## Intracellular metabolites of Sinorhizobium meliloti lacking the pSymB chromid versus wild type in M9-sucrose medium

Sinorhizobium meliloti is a soil bacterium that fixes nitrogen in legume root nodules. Its genome is split between a chromosome, the pSymA megaplasmid and the pSymB chromid, which carries many metabolic and transport genes. This strain has had pSymB removed after its few essential genes, a tRNA-Arg gene and the engA operon, were moved onto the chromosome. Cells were grown in minimal medium with sucrose as the carbon source and sampled at five points from exponential to stationary phase, and the values pool those growth stages.

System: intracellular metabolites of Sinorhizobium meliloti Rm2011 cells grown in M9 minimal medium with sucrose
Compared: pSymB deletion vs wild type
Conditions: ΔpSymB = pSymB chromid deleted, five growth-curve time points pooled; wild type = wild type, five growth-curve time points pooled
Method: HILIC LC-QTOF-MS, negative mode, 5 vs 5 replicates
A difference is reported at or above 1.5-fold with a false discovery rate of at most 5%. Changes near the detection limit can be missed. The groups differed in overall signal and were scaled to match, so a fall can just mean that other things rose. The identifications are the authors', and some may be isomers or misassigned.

Of 53 compounds tested, 12 were higher and 3 lower in “ΔpSymB” than in “wild type”.

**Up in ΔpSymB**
Name	Fold change
Trehalose	8.1-fold
Sucrose	6.6-fold
Galactose	4.1-fold
PG 33:1	3.1-fold
Deoxyinosine	2.7-fold
PG 35:2	2.2-fold
Inosine	2.1-fold
Adenosine	2-fold
Adenine	2-fold
PG 37:2	1.9-fold
Tyrosine	1.7-fold
Lysine	1.6-fold

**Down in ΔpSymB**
Molecule	Fold change
Pantothenic acid	3.4-fold
N-Acetylgalactosamine	1.7-fold
Xanthine	1.7-fold

Sugars rise the most in the strain without pSymB, led by trehalose, sucrose and galactose, along with nucleosides and bases such as inosine, deoxyinosine, adenosine and adenine. This fits the many sugar and nutrient uptake and catabolic genes carried on the chromid. Each group pools samples from exponential and stationary phase, so a change may be concentrated in particular growth stages, and the wild type reached a higher final density than the deletion strains.